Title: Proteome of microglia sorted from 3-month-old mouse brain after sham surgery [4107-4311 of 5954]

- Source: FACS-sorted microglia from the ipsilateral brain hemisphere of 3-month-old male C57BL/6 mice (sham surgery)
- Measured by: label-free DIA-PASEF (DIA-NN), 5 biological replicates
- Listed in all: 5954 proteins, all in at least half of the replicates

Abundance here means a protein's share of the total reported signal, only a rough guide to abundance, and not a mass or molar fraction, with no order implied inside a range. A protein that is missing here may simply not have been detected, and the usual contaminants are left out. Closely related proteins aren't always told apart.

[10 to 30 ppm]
gene name,protein name
Aamdc,Mth938 domain-containing protein
Abcd2,ATP-binding cassette sub-family D member 2
Abhd11,sn-1-specific diacylglycerol lipase ABHD11
Acbd6,Acyl-CoA-binding domain-containing protein 6
Acsf3,"Malonate--CoA ligase ACSF3, mitochondrial"
Adar,Double-stranded RNA-specific adenosine deaminase
Adgrg1,Adhesion G-protein coupled receptor G1
Akap13,A-kinase anchor protein 13
Alg2,"Alpha-1,3/1,6-mannosyltransferase ALG2"
Alyref2,Aly/REF export factor 2
Amdhd2,N-acetylglucosamine-6-phosphate deacetylase
Ano10,Anoctamin-10
Ap3m2,AP-3 complex subunit mu-2
Arfgap3,ADP-ribosylation factor GTPase-activating protein 3
Arhgap9,ArhGAP9
Arhgef12,Rho guanine nucleotide exchange factor 12
Armc1,Armadillo repeat-containing protein 1
Armc8,Armadillo repeat-containing protein 8
Atg16l1,Autophagy-related protein 16-1
Atp8a2,Phospholipid-transporting ATPase IB
AW551984,von Willebrand factor A domain-containing protein 5A
Bank1,B-cell scaffold protein with ankyrin repeats
Bcor,BCL-6 corepressor
Bod1,Biorientation of chromosomes in cell division protein 1
Brpf1,Peregrin
Bysl,Bystin
Camlg,Guided entry of tail-anchored proteins factor CAMLG
Camsap1,Calmodulin-regulated spectrin-associated protein 1
Cbx7,Chromobox protein homolog 7
Ccdc167,Coiled-coil domain-containing protein 167
Ccdc71l,Coiled-coil domain containing 71 like
Ccdc86,Coiled-coil domain-containing protein 86
Ccdc91,Coiled-coil domain-containing protein 91
Cd63,CD63 antigen
Cdkal1,Threonylcarbamoyladenosine tRNA methylthiotransferase
Cep120,Centrosomal protein of 120 kDa
Chmp7,Charged multivesicular body protein 7
Chn2,Chimaerin
Churc1,Protein Churchill
Cnot10,CCR4-NOT transcription complex subunit 10
Coasy,Bifunctional coenzyme A synthase
Coq5,"2-methoxy-6-polyprenyl-1,4-benzoquinol methylase, mitochondrial"
Crot,Peroxisomal carnitine O-octanoyltransferase
Cul2,Cullin-2
Cx3cr1,CX3C chemokine receptor 1
Daxx,Death domain-associated protein 6
Dhx35,Probable ATP-dependent RNA helicase DHX35
Dimt1,Dimethyladenosine transferase
Dpp8,Dipeptidyl peptidase 8
Ears2,"Nondiscriminating glutamyl-tRNA synthetase EARS2, mitochondrial"
Edc3,Enhancer of mRNA-decapping protein 3
Edem1,ER degradation-enhancing alpha-mannosidase-like protein 1
Efl1,Elongation factor-like GTPase 1
Eif2b3,Translation initiation factor eIF2B subunit gamma
Elavl4,ELAV-like protein 4
Elp1,Elongator complex protein 1
Emg1,Ribosomal RNA small subunit methyltransferase NEP1
Ercc1,DNA excision repair protein ERCC-1
Erlec1,Endoplasmic reticulum lectin 1
Ess2,Splicing factor ESS-2 homolog
Fads1,Acyl-CoA (8-3)-desaturase
Fam168a,Protein FAM168A
Fgd4,"FYVE, RhoGEF and PH domain-containing protein 4"
Fhl3,Four and a half LIM domains protein 3
Fiz1,Flt3-interacting zinc finger protein 1
Fra10ac1,Protein FRA10AC1 homolog
Frmd8,FERM domain-containing protein 8
Fryl,FRY like transcription coactivator
Ftsj3,pre-rRNA 2'-O-ribose RNA methyltransferase FTSJ3
Glb1l,Beta-galactosidase-1-like protein
Gsk3b,Glycogen synthase kinase-3 beta
Gtf3c5,General transcription factor 3C polypeptide 5
H2-Ab1,"H-2 class II histocompatibility antigen, A beta chain"
H2ac20/Hist2h2aa1,Histone H2A type 2-C
Hspa12b,Heat shock 70 kDa protein 12B
Ift22,Intraflagellar transport protein 22 homolog
Ina,Alpha-internexin
Kansl1,KAT8 regulatory NSL complex subunit 1
Kcmf1,E3 ubiquitin-protein ligase KCMF1
Khdc4,KH homology domain-containing protein 4
Khk,Ketohexokinase
Kmt2b,Histone-lysine N-methyltransferase 2B
Lclat1,Lysocardiolipin acyltransferase 1
Lgals8,Galectin-8
Lrif1,Ligand-dependent nuclear receptor-interacting factor 1
Lrrfip2,Leucine-rich repeat flightless-interacting protein 2
Lsg1,Large subunit GTPase 1 homolog
Mafk,Transcription factor MafK
Manba,Beta-mannosidase
Map7d3,MAP7 domain-containing protein 3
Mbd1,Methyl-CpG-binding domain protein 1
Mdm1,Nuclear protein MDM1
Med25,Mediator of RNA polymerase II transcription subunit 25
Med28,Mediator of RNA polymerase II transcription subunit 28
Mga,MAX gene-associated protein
Mgat2,"Alpha-1,6-mannosyl-glycoprotein 2-beta-N-acetylglucosaminyltransferase"
Mns1,Meiosis-specific nuclear structural protein 1
Mphosph8,M-phase phosphoprotein 8
Mras,Ras-related protein M-Ras
Mrpl13,Large ribosomal subunit protein uL13m
Mrpl24,Large ribosomal subunit protein uL24m
Mrpl50,Large ribosomal subunit protein mL50
Mrpl9,Large ribosomal subunit protein bL9m
Mrps27,Small ribosomal subunit protein mS27
Mrps7,Small ribosomal subunit protein uS7m
Mta3,Metastasis-associated protein MTA3
Myd88,Myeloid differentiation primary response protein MyD88
Myo1g,Unconventional myosin-Ig
Mzt2,Mitotic-spindle organizing protein 2
N4bp2l1,NEDD4-binding protein 2-like 1
Nat2,Arylamine N-acetyltransferase 2
Natd1,Protein NATD1
Nbas,Neuroblastoma amplified sequence
Nek6,Serine/threonine-protein kinase Nek6
Nfam1,NFAT activation molecule 1
Nfxl1,"Nuclear transcription factor, X-box binding-like 1"
Nlrx1,NLR family member X1
Nol8,Nucleolar protein 8
Nubp2,Cytosolic Fe-S cluster assembly factor NUBP2
Nudt9,"ADP-ribose pyrophosphatase, mitochondrial"
Pacs2,Phosphofurin acidic cluster sorting protein 2
Parg,Poly(ADP-ribose) glycohydrolase
Pbxip1,Pre-B-cell leukemia transcription factor-interacting protein 1
Pdk2,"[Pyruvate dehydrogenase (acetyl-transferring)] kinase isozyme 2, mitochondrial"
Pdlim2,PDZ and LIM domain protein 2
Pex11b,Peroxisomal membrane protein 11B
Pfkp,"ATP-dependent 6-phosphofructokinase, platelet type"
Pgam5,"Serine/threonine-protein phosphatase PGAM5, mitochondrial"
Pgcka1,PDCD10 and GCKIII kinases associated 1
Phf21a,PHD finger protein 21A
Pigt,GPI-anchor transamidase component PIGT
Pld1,Phospholipase D1
Poglut2,Protein O-glucosyltransferase 2
Ppfia1,Ppfia1 protein
Ppox,Protoporphyrinogen oxidase
Ppp4r1,Serine/threonine-protein phosphatase 4 regulatory subunit 1
Ppwd1,Peptidylprolyl isomerase domain and WD repeat-containing protein 1
Prnp,Major prion protein
Prr14,Proline-rich protein 14
Psph,Phosphoserine phosphatase
Rai1,Retinoic acid-induced protein 1
Rapgef1,CRK SH3-binding GNRP
Rdh11,Retinol dehydrogenase 11
Relch,RAB11-binding protein RELCH
Rfx5,DNA-binding protein Rfx5
Ric8a,Chaperone Ric-8A
Rnf11,RING finger protein 11
Rps19bp1,Active regulator of SIRT1
Rrp12,RRP12-like protein
Rxra,Retinoic acid receptor RXR-alpha
S100a1,Protein S100-A1
Scrn2,Secernin-2
Sec23b,Protein transport protein Sec23B
Sema4d,Semaphorin-4D
Septin5,Septin-5
Setd7,Histone-lysine N-methyltransferase SETD7
Slc12a6,Solute carrier family 12 member 6
Slc44a1,Choline transporter-like protein 1
Slc44a2,Choline transporter-like protein 2
Sms,Spermine synthase
Snap91,Clathrin coat assembly protein AP180
Sorbs1,Sorbin and SH3 domain-containing protein 1
Sorl1,Sortilin-related receptor
Sp140,Sp140 nuclear body protein
Src,Proto-oncogene tyrosine-protein kinase Src
Stab1,Stabilin-1
Strip1,Striatin-interacting protein 1
Stxbp2,Syntaxin-binding protein 2
Tada2b,Transcriptional adaptor 2B
Taf1,Transcription initiation factor TFIID subunit 1
Taf11,Transcription initiation factor TFIID subunit 11
Tagln,Transgelin
Tapt1,Transmembrane anterior posterior transformation protein 1
Tasor,Protein TASOR
Tax1bp1,Tax1-binding protein 1 homolog
Tbcc,Tubulin-specific chaperone C
Tbl3,Transducin beta-like protein 3
Tex10,Testis-expressed protein 10
Them4,Acyl-coenzyme A thioesterase THEM4
Timm29,Mitochondrial import inner membrane translocase subunit Tim29
Tmem104,Transmembrane protein 104
Tmem106a,Transmembrane protein 106A
Tmem19,Transmembrane protein 19
Tmod2,Tropomodulin-2
Tnip1,TNFAIP3-interacting protein 1
Tor1aip2,Torsin-1A-interacting protein 2
Tor2a,Torsin-2A
Trappc11,Trafficking protein particle complex subunit 11
Trappc5,Trafficking protein particle complex subunit 5
Trmt1,tRNA (guanine(26)-N(2))-dimethyltransferase
Trpv2,Transient receptor potential cation channel subfamily V member 2
Tstd3,Thiosulfate sulfurtransferase/rhodanese-like domain-containing protein 3
Ttyh3,Protein tweety homolog 3
Tubgcp3,Gamma-tubulin complex component 3
Ube2f,NEDD8-conjugating enzyme UBE2F
Ube4a,Ubiquitin conjugation factor E4 A
Utrn,Utrophin
Vat1l,Synaptic vesicle membrane protein VAT-1 homolog-like
Vcan,Versican core protein
Vps8,Vacuolar protein sorting-associated protein 8 homolog
Xpot,Exportin-T
Zbtb7a,Zinc finger and BTB domain-containing protein 7A
Zeb1,Zinc finger E-box-binding homeobox 1
Zkscan3,Zinc finger protein with KRAB and SCAN domains 3
Znf687,Zinc finger protein 687